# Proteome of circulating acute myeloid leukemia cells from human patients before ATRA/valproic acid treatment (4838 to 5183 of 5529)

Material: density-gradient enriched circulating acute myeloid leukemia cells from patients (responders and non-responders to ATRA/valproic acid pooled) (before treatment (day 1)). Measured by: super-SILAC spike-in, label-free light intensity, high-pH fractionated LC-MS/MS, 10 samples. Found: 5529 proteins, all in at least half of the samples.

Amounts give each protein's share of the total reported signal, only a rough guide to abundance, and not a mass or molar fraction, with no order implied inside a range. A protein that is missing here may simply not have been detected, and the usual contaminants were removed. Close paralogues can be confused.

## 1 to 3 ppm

| symbol | accession |
| --- | --- |
| AAGAB | Q6PD74 |
| AAMP | Q13685 |
| ABHD13 | Q7L211 |
| ACYP1 | P07311 |
| ADAM9 | Q13443 |
| ADCY7 | P51828 |
| AFTPH | Q6ULP2 |
| AGAP2 | Q99490 |
| AGFG1 | P52594 |
| AKT1 | P31749 |
| ALOX5AP | P20292 |
| ANKHD1 | Q8IWZ3 |
| ANKLE2 | Q86XL3 |
| ANKRD27 | Q96NW4 |
| ANKRD28 | O15084 |
| ANKRD54 | Q6NXT1 |
| ANKZF1 | Q9H8Y5 |
| ANTXR2 | P58335 |
| AOAH | P28039 |
| AOC3 | Q16853 |
| AP5B1 | Q2VPB7 |
| AP5M1 | Q9H0R1 |
| APOL3 | O95236 |
| APP | P05067 |
| APTX | Q7Z2E3 |
| ARFRP1 | Q13795 |
| ARID4B | Q4LE39 |
| ARSD | P51689 |
| ATG9A | Q7Z3C6 |
| B3GLCT | Q6Y288 |
| B4GAT1 | O43505 |
| BCAS3 | Q9H6U6 |
| BCL2L1 | Q07817 |
| BCR | P11274 |
| BET1 | O15155 |
| BHMT | Q93088 |
| BLOC1S5 | Q8TDH9 |
| BRPF1 | P55201 |
| BSDC1 | Q9NW68 |
| BTN3A1 | O00481 |
| C11orf68 | Q9H3H3 |
| C12orf57 | Q99622 |
| C16orf54 | Q6UWD8 |
| C1D | Q13901 |
| C3orf38 | Q5JPI3 |
| C5orf22 | Q49AR2 |
| C8orf33 | Q9H7E9 |
| CA5B | Q9Y2D0 |
| CABIN1 | Q9Y6J0 |
| CAMK1 | Q14012 |
| CASP2 | P42575 |
| CASP4 | P49662 |
| CASP8 | Q14790 |
| CBX4 | O00257 |
| CCDC134 | Q9H6E4 |
| CCDC167 | Q9P0B6 |
| CCDC59 | Q9P031 |
| CCR2 | P41597 |
| CD34 | P28906 |
| CD37 | P11049 |
| CDKAL1 | Q5VV42 |
| CDYL2 | Q8N8U2 |
| CEMIP2 | Q9UHN6 |
| CENPN | Q96H22 |
| CENPX | A8MT69 |
| CEP43 | O95684 |
| CERS5 | Q8N5B7 |
| CHSY1 | Q86X52 |
| CIC | Q96RK0 |
| CIP2A | Q8TCG1 |
| CIZ1 | Q9ULV3 |
| CKB | P12277 |
| CLDND1 | Q9NY35 |
| CLIP1 | P30622 |
| CLK2 | P49760 |
| CMC2 | Q9NRP2 |
| CNNM4 | Q6P4Q7 |
| CNST | Q6PJW8 |
| COG1 | Q8WTW3 |
| COG7 | P83436 |
| COG8 | Q96MW5 |
| COL12A1 | Q99715 |
| COQ3 | Q9NZJ6 |
| COX17 | Q14061 |
| CRK | P46108 |
| CSF2RA | P15509 |
| CSNK1D | P48730 |
| CTNNA1 | P35221 |
| CWF19L2 | Q2TBE0 |
| CYP7B1 | O75881 |
| CYTH4 | Q9UIA0 |
| DAAM1 | Q9Y4D1 |
| DCAF11 | Q8TEB1 |
| DCTN6 | O00399 |
| DCUN1D5 | Q9BTE7 |
| DGAT1 | O75907 |
| DHPS | P49366 |
| DIS3L | Q8TF46 |
| DMBT1 | Q9UGM3 |
| DMXL1 | Q9Y485 |
| DPCD | Q9BVM2 |
| DPH5 | Q9H2P9 |
| DTNBP1 | Q96EV8 |
| DUS1L | Q6P1R4 |
| DUSP12 | Q9UNI6 |
| EGFL7 | Q9UHF1 |
| EI24 | O14681 |
| ERC1 | Q8IUD2 |
| ERCC4 | Q92889 |
| ERICH1 | Q86X53 |
| ESF1 | Q9H501 |
| ESS2 | Q96DF8 |
| EXD2 | Q9NVH0 |
| EXOG | Q9Y2C4 |
| FAM120B | Q96EK7 |
| FAM83H | Q6ZRV2 |
| FBXO38 | Q6PIJ6 |
| FBXO6 | Q9NRD1 |
| FDX1 | P10109 |
| FDX2 | Q6P4F2 |
| FHIP1B | Q8N612 |
| FLCN | Q8NFG4 |
| FOXJ3 | Q9UPW0 |
| FRMD8 | Q9BZ67 |
| FXN | Q16595 |
| GABARAP/GABARAPL1 | O95166 |
| GALNT4 | Q8N4A0 |
| GALNT6 | Q8NCL4 |
| GAS7 | O60861 |
| GGA2 | Q9UJY4 |
| GLE1 | Q53GS7 |
| GLIPR1 | P48060 |
| GNB1L | Q9BYB4 |
| GNPTG | Q9UJJ9 |
| GOPC | Q9HD26 |
| GPN3 | Q9UHW5 |
| GSK3A | P49840 |
| GSKIP | Q9P0R6 |
| GTF2A1 | P52655 |
| HAAO | P46952 |
| HACL1 | Q9UJ83 |
| HAUS4 | Q9H6D7 |
| HCFC2 | Q9Y5Z7 |
| HELLS | Q9NRZ9 |
| HIRA | P54198 |
| HLA-DMA | P28067 |
| HLTF | Q14527 |
| HOMER3 | Q9NSC5 |
| HS2ST1 | Q7LGA3 |
| HSH2D | Q96JZ2 |
| ICOSLG | O75144 |
| IFT80/TRIM59 | Q9P2H3 |
| IL4I1 | Q96RQ9 |
| IMPACT | Q9P2X3 |
| INPP1 | P49441 |
| INPP5B | P32019 |
| ISG20L2 | Q9H9L3 |
| ITGA6 | P23229 |
| ITM2B | Q9Y287 |
| KAT6A | Q92794 |
| KATNA1 | O75449 |
| KDM1B | Q8NB78 |
| KDM2B | Q8NHM5 |
| KDM5C | P41229 |
| KIF21A | Q7Z4S6 |
| KIF2C | Q99661 |
| KIFC1 | Q9BW19 |
| KTI12 | Q96EK9 |
| KYNU | Q16719 |
| LAGE3 | Q14657 |
| LILRA2 | Q8N149 |
| LILRB3 | O75022 |
| LIN7C/LIN7A | Q9NUP9 |
| LMBRD2 | Q68DH5 |
| LRCH1 | Q9Y2L9 |
| MAF1 | Q9H063 |
| MBD4 | O95243 |
| MCUR1 | Q96AQ8 |
| ME1 | P48163 |
| ME3 | Q16798 |
| MED11 | Q9P086 |
| MED19 | A0JLT2 |
| MEGF9 | Q9H1U4 |
| METTL1 | Q9UBP6 |
| MKRN2 | Q9H000 |
| MLH1 | P40692 |
| MMS22L | Q6ZRQ5 |
| MORC2 | Q9Y6X9 |
| MRPL18 | Q9H0U6 |
| MRPL51 | Q4U2R6 |
| MSL3 | Q8N5Y2 |
| MSMO1 | Q15800 |
| MST1 | P26927 |
| MTG1 | Q9BT17 |
| MTR | Q99707 |
| MVK | Q03426 |
| NCKAP5L | Q9HCH0 |
| NCOA2 | Q15596 |
| NDUFAF7 | Q7L592 |
| NDUFB2 | O95178 |
| NEPRO | Q6NW34 |
| NFKB2 | Q00653 |
| NHEJ1 | Q9H9Q4 |
| NHSL2 | Q5HYW2 |
| NINJ1 | Q92982 |
| NOMO1 | Q15155 |
| NR2C2 | P49116 |
| NSMCE2 | Q96MF7 |
| NSMCE3 | Q96MG7 |
| NT5DC3 | Q86UY8 |
| NUCKS1 | Q9H1E3 |
| OSBPL11 | Q9BXB4 |
| OTULIN | Q96BN8 |
| PACSIN1 | Q9BY11 |
| PALM | O75781 |
| PALM2AKAP2 | Q9Y2D5 |
| PAN2 | Q504Q3 |
| PARL | Q9H300 |
| PDE6D | O43924 |
| PGPEP1 | Q9NXJ5 |
| PHKA2 | P46019 |
| PIGN | O95427 |
| PLA2G4B | P0C869 |
| POLR3D | P05423 |
| POLR3F | Q9H1D9 |
| PON2 | Q15165 |
| PPP1R2/PPP1R2B | P41236 |
| PPP2R2D | Q66LE6 |
| PPP6R2 | O75170 |
| PRDM10 | Q9NQV6 |
| PRIM1 | P49642 |
| PRKCQ | Q04759 |
| PRORP | O15091 |
| PRPF39 | Q86UA1 |
| PTGR1 | Q14914 |
| Q6ZSR9 | Q6ZSR9 |
| RAB22A | Q9UL26 |
| RAB29 | O14966 |
| RAB33B | Q9H082 |
| RABEP1 | Q15276 |
| RABEP2 | Q9H5N1 |
| RASA1 | P20936 |
| RASA4/RASA4B | O43374 |
| RBFA | Q8N0V3 |
| RBM38/RBM24 | Q9H0Z9 |
| RHBDD2 | Q6NTF9 |
| RHOC | P08134 |
| RHOF | Q9HBH0 |
| RIMOC1 | A6NDU8 |
| RIPK2 | O43353 |
| RLF | Q13129 |
| RNF121 | Q9H920 |
| RNF181 | Q9P0P0 |
| RNF220 | Q5VTB9 |
| RNF31 | Q96EP0 |
| RPAP1 | Q9BWH6 |
| RPUSD3 | Q6P087 |
| RRP36 | Q96EU6 |
| RWDD1 | Q9H446 |
| SASH1 | O94885 |
| SCO2 | O43819 |
| SELENOO | Q9BVL4 |
| SELENOS | Q9BQE4 |
| SEPTIN5 | Q99719 |
| SGK3 | Q96BR1 |
| SIRPB1 | O00241 |
| SIRPB2 | Q5JXA9 |
| SLC25A51/SLC25A52 | Q9H1U9 |
| SLC30A1 | Q9Y6M5 |
| SLC35A1 | P78382 |
| SLC37A4 | O43826 |
| SLC39A14 | Q15043 |
| SLC39A3 | Q9BRY0 |
| SLIT1 | O75093 |
| SMAD2 | Q15796 |
| SMAD4 | Q13485 |
| SMAP1 | Q8IYB5 |
| SMDT1 | Q9H4I9 |
| SMG7 | Q92540 |
| SMPD2 | O60906 |
| SNIP1 | Q8TAD8 |
| SPN | P16150 |
| SRFBP1 | Q8NEF9 |
| STAM | Q92783 |
| STK3 | Q13188 |
| STK39 | Q9UEW8 |
| SYNJ1 | O43426 |
| SZRD1 | Q7Z422 |
| TAB1 | Q15750 |
| TANGO2 | Q6ICL3 |
| TANK | Q92844 |
| TBC1D17 | Q9HA65 |
| TBC1D23 | Q9NUY8 |
| TBC1D24 | Q9ULP9 |
| TBCEL | Q5QJ74 |
| TCEAL1 | Q15170 |
| TDP1 | Q9NUW8 |
| TDP2 | O95551 |
| TEFM | Q96QE5 |
| TENT4B | Q8NDF8 |
| TEX30 | Q5JUR7 |
| TFAP4 | Q01664 |
| TFB1M | Q8WVM0 |
| TFB2M | Q9H5Q4 |
| TIMM17A | Q99595 |
| TMEM222 | Q9H0R3 |
| TMEM259 | Q4ZIN3 |
| TOMM40L | Q969M1 |
| TOP3A | Q13472 |
| TPCN2 | Q8NHX9 |
| TRAFD1 | O14545 |
| TREX1 | Q9NSU2 |
| TRIM14 | Q14142 |
| TRPT1 | Q86TN4 |
| TSSC4 | Q9Y5U2 |
| TTC7A | Q9ULT0 |
| TTYH3 | Q9C0H2 |
| TUT7 | Q5VYS8 |
| TXLNG | Q9NUQ3 |
| TXNDC9 | O14530 |
| TYW1/TYW1B | Q9NV66 |
| UBL7 | Q96S82 |
| UCK2 | Q9BZX2 |
| USP34 | Q70CQ2 |
| UXT | Q9UBK9 |
| VMA22 | Q96NT0 |
| WASHC2C | Q9Y4E1 |
| WDR41 | Q9HAD4 |
| WDR47 | O94967 |
| WIPI2 | Q9Y4P8 |
| WRN | Q14191 |
| WWP2 | O00308 |
| YTHDC2 | Q9H6S0 |
| ZBTB14 | O43829 |
| ZBTB34 | Q8NCN2 |
| ZFAND1 | Q8TCF1 |
| ZFYVE26 | Q68DK2 |
| ZNF280C | Q8ND82 |
| ZNF346 | Q9UL40 |
| ZNF592 | Q92610 |
| ZNF800 | Q2TB10 |

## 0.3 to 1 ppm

| gene name | protein id |
| --- | --- |
| NAXD | Q8IW45 |
| OSBPL1A | Q9BXW6 |
| OSBPL2 | Q9H1P3 |
| PTPN18 | Q99952 |
| SUSD1 | Q6UWL2 |